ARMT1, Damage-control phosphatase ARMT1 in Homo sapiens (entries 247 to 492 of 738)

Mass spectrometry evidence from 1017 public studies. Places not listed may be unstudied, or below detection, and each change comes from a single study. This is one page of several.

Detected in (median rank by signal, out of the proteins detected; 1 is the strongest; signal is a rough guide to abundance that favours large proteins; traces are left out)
enteroids | rank 2000 of 6300 (1 study)
dermal lymphatic endothelial cells | rank 1700 of 4600 (1 study)
occipital cortex | rank 1600 of 3800 (1 study)
LS174T cells | rank 1800 of 4700 (2 studies, 1300 to 2200)
HaCaT cells | rank 2300 of 8400 (3 studies, 2200 to 3400)
right atrium | rank 1900 of 5200 (2 studies, 1800 to 1900)
nasal epithelium ALI culture (Homo sapiens with Severe acute respiratory syndrome coronavirus 2) | rank 1700 of 4300 (1 study)
parietal cortex | rank 1600 of 3700 (1 study)
Caco-2 cells (Homo sapiens with Severe acute respiratory syndrome coronavirus 2) | rank 1800 of 5100 (4 studies, 1300 to 2900)
SNU-C5 cells | rank 2300 of 8000 (1 study)
HT-29 cells | rank 2300 of 8300 (4 studies, 2000 to 4600)
HEK293T cells (Homo sapiens with Severe acute respiratory syndrome coronavirus 2) | rank 1900 of 5200 (1 study)
CaOV3 cells | rank 1800 of 5000 (1 study)
Calu-3 cells (Homo sapiens with Severe acute respiratory syndrome coronavirus 2) | rank 2200 of 7400 (4 studies, 1300 to 3800)
mesenchymal stem cells | rank 2000 of 6300 (3 studies, 1800 to 2400)
premotor cortex | rank 1600 of 3700 (1 study)
differentiated neural progenitor cells | rank 2000 of 5900 (1 study)
QH cells | rank 1500 of 3500 (1 study)
MDA-MB-468 cells | rank 1900 of 5600 (5 studies, 790 to 2900)
pancreatic cancer cell lines | rank 1500 of 3500 (1 study)
iPSC-derived neurons | rank 2100 of 6600 (5 studies, 1700 to 2800)
LNCaP AI cells | rank 2100 of 6700 (1 study)
RC-K8 cells | rank 2300 of 7800 (1 study)
IMR-90 cells | rank 2300 of 7500 (1 study)
kidney cortex | rank 1800 of 4600 (2 studies)
Ishikawa cells | rank 1900 of 5400 (2 studies, 1800 to 2000)
blood outgrowth endothelial cells | rank 2400 of 8300 (1 study)
cholangiocytes | rank 2300 of 7500 (1 study)
meibomian gland carcinoma cells | rank 1600 of 3800 (1 study)
ALL-SIL cells | rank 1500 of 3300 (1 study)
neutrophils | rank 1500 of 3100 (4 studies, 680 to 1500)
umbilical vein endothelial cells | rank 2000 of 5600 (4 studies, 1500 to 3600)
N/TERT keratinocytes | rank 1800 of 4700 (1 study)
peripheral blood mononuclear cells | rank 2100 of 6100 (4 studies, 1800 to 2800)
SW1463 cells | rank 2500 of 8600 (1 study)
NB1 cells | rank 2400 of 8300 (2 studies, 2000 to 2800)
tear fluid | rank 1500 of 3000 (3 studies, 1000 to 1500)
U2OS cells | rank 1900 of 5000 (16 studies, middle half 1600 to 2300)
blood neutrophils | rank 1700 of 4000 (7 studies, 450 to 2000)
P12-ICHIKAWA cells | rank 1600 of 3300 (1 study)
endothelial colony forming cells | rank 2500 of 8300 (1 study)
bone marrow mesenchymal progenitor cells | rank 1600 of 3500 (1 study)
HCT-15 cells | rank 2000 of 5400 (1 study)
RKO cells | rank 2200 of 6500 (6 studies, 1100 to 3000)
OVCAR-8 cells | rank 2200 of 6300 (2 studies, 1200 to 3200)
1BR3-hTERT cells | rank 2400 of 7400 (1 study)
A-498 cells | rank 2000 of 5300 (2 studies, 1800 to 2200)
KCNR cells | rank 2600 of 8700 (1 study)
myotubes | rank 1600 of 3500 (2 studies, 1400 to 1900)
A549 cells | rank 2200 of 6500 (21 studies, middle half 2100 to 3000)
PNT1A cells | rank 2000 of 5300 (1 study)
fibroblasts (Homo sapiens with Murine respirovirus) | rank 2400 of 7300 (1 study)
CCRF-CEM cells | rank 1700 of 3600 (1 study)
teratoma | rank 1600 of 3400 (1 study)
synovial membrane | rank 2300 of 7000 (1 study)
T-REx-293 cells | rank 2400 of 7100 (2 studies, 1300 to 3400)
LGG275 astrocytoma cells | rank 2000 of 5300 (1 study)
SUP-T1 cells | rank 1600 of 3100 (1 study)
H1299 cells | rank 2400 of 7300 (3 studies, 940 to 3000)
BeWo b30 cells | rank 1800 of 4000 (1 study)
cerebral organoids | rank 2200 of 6100 (7 studies, 1500 to 2400)
TT cells | rank 2500 of 8100 (1 study)
HEK293 Flp-In cells | rank 2600 of 8400 (1 study)
fibroblasts | rank 2300 of 6800 (5 studies, 800 to 3700)
Caki-2 cells | rank 1600 of 3300 (1 study)
BT-20 cells | rank 2200 of 6000 (2 studies, 1900 to 2500)
DLD-1 cells | rank 1800 of 4200 (8 studies, middle half 1600 to 2000)
H4 neuroglioma cells | rank 1700 of 3500 (1 study)
HPAF-II cells | rank 1200 of 1900 (1 study)
GSC456 glioblastoma stem cells | rank 2400 of 7000 (1 study)
ECRF24 cells | rank 1600 of 3300 (1 study)
BxPC-3 cells | rank 1700 of 3400 (2 studies)
neural stem cells | rank 2600 of 8400 (2 studies, 2300 to 2900)
white matter | rank 2400 of 6900 (1 study)
cerebral cortex | rank 2200 of 5600 (3 studies, 2100 to 2700)
KARPAS-45 cells | rank 1700 of 3400 (1 study)
dermal microvascular endothelial cells | rank 2400 of 6700 (2 studies, 2100 to 2600)
temporal cortex | rank 2100 of 5300 (1 study)
SW480 cells | rank 2600 of 7900 (5 studies, 2400 to 4600)
MM.1S cells | rank 2400 of 6800 (5 studies, 1800 to 3600)
primary hepatocytes | rank 2000 of 4900 (3 studies, 820 to 2200)
sputum | rank 1300 of 1800 (1 study)
Mono-Mac-6 cells | rank 2300 of 6000 (1 study)
memory T cells | rank 2200 of 5500 (1 study)
lung microvascular endothelial cells | rank 2000 of 4600 (1 study)
trophectoderm stem cells | rank 1600 of 3000 (1 study)
SW620 cells | rank 2400 of 6500 (3 studies, 2400 to 3700)
adipose-derived stem cells | rank 1600 of 3100 (1 study)
skin organoid epidermis | rank 2500 of 7100 (1 study)
CD8+ CAR-T cells | rank 2400 of 6400 (1 study)
lung tumor | rank 2200 of 5700 (4 studies, 1600 to 3100)
exocrine pancreas parenchyma | rank 2300 of 5900 (1 study)
jejunal mucosa | rank 2400 of 6400 (1 study)
OE19 cells | rank 1700 of 3200 (1 study)
colon organoids | rank 2200 of 5400 (2 studies, 1200 to 3200)
keratinocytes | rank 1900 of 3900 (4 studies, 1700 to 2000)
bone marrow stromal stem cells | rank 1800 of 3700 (1 study)
SKM-1 cells | rank 2300 of 6000 (1 study)
UT-7 cells | rank 2300 of 5900 (1 study)
olfactory bulb | rank 1600 of 2700 (1 study)
Panc-1 cells | rank 2400 of 6600 (5 studies, 1200 to 3900)
ovarian carcinoma | rank 2000 of 4400 (1 study)
ACHN cells | rank 1800 of 3400 (1 study)
OVCAR-3 cells | rank 2800 of 8700 (2 studies, 1800 to 3800)
prostate cancer cells | rank 3000 of 9600 (1 study)
Ewing sarcoma xenograft tumors (Homo sapiens with Mus musculus) | rank 2200 of 5600 (1 study)
right atrial appendage | rank 1900 of 3900 (1 study)
HCT116 cells | rank 2200 of 5300 (29 studies, middle half 1800 to 2500)
induced hepatocytes | rank 2300 of 5900 (1 study)
PEER cells | rank 1800 of 3400 (1 study)
activated CD4+ T cells | rank 1800 of 3400 (1 study)
HSB-2 cells | rank 1700 of 3300 (1 study)
skin fibroblasts | rank 1900 of 4000 (6 studies, 1300 to 3500)
K562 cells | rank 2400 of 6100 (21 studies, middle half 1900 to 2800)
pericytes (Homo sapiens with Human immunodeficiency virus 1 with Severe acute respiratory syndrome coronavirus 2) | rank 2400 of 6500 (1 study)
LUHMES cells | rank 2100 of 4700 (2 studies, 1500 to 2700)
dorsolateral prefrontal cortex | rank 1600 of 2800 (1 study)
HaCaT cells (Homo sapiens with Human alphaherpesvirus 1) | rank 2300 of 5800 (1 study)
A549 cells (Homo sapiens with Influenza A virus) | rank 2600 of 7100 (4 studies, 1900 to 5300)
KBM-7 cells | rank 2700 of 7500 (1 study)
substantia nigra | rank 2200 of 5200 (1 study)
intestinal organoid monolayers (Homo sapiens with microbial community) | rank 2400 of 6300 (1 study)
internal thoracic artery endothelial cells | rank 1700 of 3000 (1 study)
HL-60 cells | rank 2300 of 5700 (3 studies, 1500 to 3200)
A549 cells (Homo sapiens with Severe acute respiratory syndrome coronavirus 2) | rank 2400 of 6000 (2 studies, 2000 to 2800)
HT-1080 cells | rank 2200 of 5000 (5 studies, 1700 to 3200)
tumor interstitial fluid | rank 1500 of 2200 (1 study)
induced neurons | rank 2500 of 6700 (4 studies, 1600 to 3500)
22Rv1 cells | rank 2200 of 5200 (5 studies, 1400 to 3800)
OCI-Ly1 cells | rank 2800 of 7900 (1 study)
HFF-1 cells | rank 2300 of 5400 (3 studies, 1900 to 2800)
SET-2 cells | rank 2400 of 5900 (1 study)
NB4 cells | rank 2200 of 4900 (2 studies, 1500 to 2800)
AML blasts | rank 2400 of 5800 (2 studies, 1600 to 3200)
HEL92.1.7 cells | rank 2400 of 5800 (1 study)
SK-BR-3 cells | rank 2400 of 5700 (2 studies, 860 to 3900)
brown adipocytes | rank 1700 of 3100 (1 study)
colon | rank 2100 of 4400 (6 studies, 1500 to 2700)
A1847 cells | rank 2100 of 4400 (1 study)
PC-3 cells | rank 2600 of 7000 (6 studies, 1800 to 3500)
BJ-5ta cells | rank 2500 of 6400 (1 study)
cultured cancer cells | rank 2900 of 8300 (1 study)
U251 cells | rank 2600 of 6600 (2 studies, 2300 to 2800)
mature monocyte-derived dendritic cells | rank 2000 of 3800 (1 study)
ERα-CALUX cells | rank 2200 of 4700 (1 study)
SeAx cells | rank 1900 of 3500 (1 study)
thymus | rank 1800 of 3100 (1 study)
LM3 cells | rank 2300 of 5300 (1 study)
SH-SY5Y cells | rank 2800 of 8000 (10 studies, middle half 2300 to 3300)
T cells | rank 2000 of 4100 (4 studies, 1200 to 2800)
pericytes (Homo sapiens with Severe acute respiratory syndrome coronavirus 2) | rank 2600 of 6500 (1 study)
Ewing sarcoma cells | rank 2700 of 7300 (1 study)
BJ fibroblasts | rank 1600 of 2500 (1 study)
urothelial tumoroids | rank 2000 of 3800 (1 study)
bone marrow mesenchymal stem cells | rank 2400 of 5500 (2 studies, 1600 to 3100)
Huh1 cells | rank 2500 of 5900 (2 studies, 2000 to 2900)
LP-1 cells | rank 2900 of 8100 (1 study)
BT12 cells | rank 1600 of 2400 (1 study)
monocyte-derived mature dendritic cells | rank 2000 of 3900 (1 study)
BT-549 cells | rank 2700 of 7000 (3 studies, 1400 to 3300)
pancreatic neuroendocrine neoplasm | rank 2700 of 7000 (1 study)
hTERT-BJ-5ta fibroblasts | rank 1600 of 2300 (1 study)
SW1990 cells | rank 2700 of 7000 (1 study)
pancreatic cancer cells | rank 2700 of 7000 (2 studies, 2400 to 3100)
patient-derived tumoroids | rank 2600 of 6600 (1 study)
HCCLM3 cells | rank 2500 of 5800 (1 study)
SU.86.86 cells | rank 2900 of 7900 (1 study)
urothelial tumor cells | rank 2000 of 3700 (1 study)
podocytes | rank 1700 of 2700 (2 studies, 1400 to 2000)
dermal fibroblasts | rank 2500 of 5800 (7 studies, 330 to 3500)
jejunal enterocytes | rank 2600 of 6200 (1 study)
UMRC-2 cells | rank 1600 of 2400 (1 study)
lung | rank 2500 of 5800 (5 studies, 1600 to 3300)
ARPE-19 cells | rank 2700 of 6600 (2 studies, 2400 to 3000)
UM-UC-3 cells | rank 2100 of 4100 (2 studies, 1100 to 3100)
RPTEC/TERT1 cells | rank 2100 of 4000 (1 study)
HPB-ALL cells | rank 1900 of 3200 (1 study)
low-density neutrophils | rank 1900 of 3200 (1 study)
MDA-MB-231 cells | rank 2400 of 5100 (23 studies, middle half 2100 to 2900)
induced regulatory T cells | rank 2000 of 3500 (1 study)
myoblasts | rank 1900 of 3400 (1 study)
colon mucosa | rank 1900 of 3300 (3 studies, 1900 to 2600)
OE33 cells | rank 2300 of 4600 (2 studies, 1700 to 2800)
HEK293A cells | rank 2200 of 4400 (1 study)
pancreatic stroma | rank 2500 of 5300 (1 study)
KM12L4a cells | rank 2500 of 5600 (1 study)
adrenal medulla | rank 1700 of 2400 (1 study)
U937 cells | rank 2500 of 5400 (6 studies, 1400 to 2800)
THP-1 cells | rank 2600 of 6000 (11 studies, middle half 2000 to 3100)
SK-MEL-239 cells | rank 2300 of 4700 (1 study)
A549-ACE2 cells (Homo sapiens with Severe acute respiratory syndrome-related coronavirus) | rank 2600 of 5700 (1 study)
AC16 cells | rank 2700 of 6500 (2 studies, 2500 to 3000)
brain | rank 2400 of 4900 (4 studies, 1500 to 3100)
H441 cells | rank 3000 of 7700 (2 studies, 2800 to 3300)
HBEC3-KT cells | rank 2300 of 4600 (1 study)
KYSE-270 cells | rank 3100 of 8300 (1 study)
interventricular septum | rank 2500 of 5400 (1 study)
cardiac fibroblasts | rank 1900 of 3200 (2 studies, 1600 to 2300)
BE(2)-C cells | rank 2500 of 5400 (2 studies, 2000 to 3100)
A375 cells | rank 2700 of 5900 (10 studies, middle half 2400 to 3400)
THP-1 cells (Homo sapiens with Mycobacterium marinum) | rank 1900 of 3100 (1 study)
Flp-In T-REx 293 cells | rank 3200 of 8300 (1 study)
midbrain organoids | rank 2700 of 6300 (1 study)
SEM cells | rank 3100 of 8100 (1 study)
WaGa cells (Homo sapiens with Merkel cell polyomavirus) | rank 2200 of 4200 (1 study)
cancer cell lines | rank 2900 of 6900 (2 studies, 1600 to 4300)
thoracic aorta | rank 2900 of 6800 (1 study)
iPSC-derived cortical neurons | rank 2600 of 5500 (2 studies, 2100 to 3100)
Caki-1 cells | rank 2000 of 3400 (1 study)
platelets | rank 2100 of 3500 (3 studies, 1700 to 2500)
MV4-11 cells | rank 2800 of 6300 (6 studies, 1400 to 4000)
PL-21 cells | rank 2700 of 5700 (1 study)
TEX cells | rank 2900 of 6800 (1 study)
high-grade glioma | rank 2400 of 4600 (1 study)
bladder cancer cell lines | rank 2400 of 4900 (1 study)
skin | rank 2300 of 4200 (4 studies, 1900 to 2700)
monocyte-derived mature dendritic cells (Homo sapiens with Human alphaherpesvirus 1) | rank 2200 of 3900 (1 study)
dentate gyrus | rank 2500 of 4900 (1 study)
MIA PaCa-2 cells | rank 2800 of 6500 (6 studies, 1700 to 3700)
Hs 578T cells | rank 2600 of 5600 (2 studies, 2200 to 3100)
colorectal tumor | rank 2200 of 4000 (3 studies, 1800 to 2900)
NCI-H2030 cells | rank 2700 of 5600 (2 studies, 1800 to 3500)
NCI-H1975 cells | rank 3200 of 7900 (1 study)
osteoblasts | rank 3000 of 7100 (1 study)
bone marrow plasma cells | rank 2700 of 5900 (1 study)
tumor pericytes | rank 2700 of 5600 (1 study)
CHLA-266 cells | rank 1900 of 2700 (1 study)
HFF-1 cells (Homo sapiens with Human betaherpesvirus 5) | rank 2600 of 5100 (1 study)
coronary artery endothelial cells | rank 2500 of 4700 (3 studies, 1900 to 2600)
colon cancer cells | rank 2800 of 6100 (1 study)
PSN1 cells | rank 3400 of 8900 (1 study)
brain microvascular endothelial cells | rank 2600 of 5100 (4 studies, 2300 to 2700)
iPSC-derived podocytes | rank 2100 of 3400 (1 study)
tumor-associated macrophages | rank 2500 of 4700 (2 studies, 1500 to 3500)
MEL202 R625G-DEG cells | rank 3200 of 7900 (1 study)
muscle-tendon tissue | rank 2000 of 3000 (1 study)
B cells | rank 2500 of 4900 (2 studies, 1900 to 3200)
hippocampus | rank 2300 of 4100 (1 study)
mature monocyte-derived dendritic cells (Homo sapiens with human herpesvirus 2) | rank 2200 of 3800 (1 study)
RS4;11 cells | rank 2800 of 5800 (1 study)
SW480 and SW620 cells | rank 2200 of 3700 (1 study)
patient-derived glioblastoma cells | rank 2300 of 4100 (1 study)
K029A cells | rank 3000 of 6600 (1 study)
myoblasts (Homo sapiens with Zika virus) | rank 2100 of 3300 (1 study)
luminal progenitor cells | rank 2800 of 5800 (1 study)
medulloblastoma | rank 3100 of 7200 (1 study)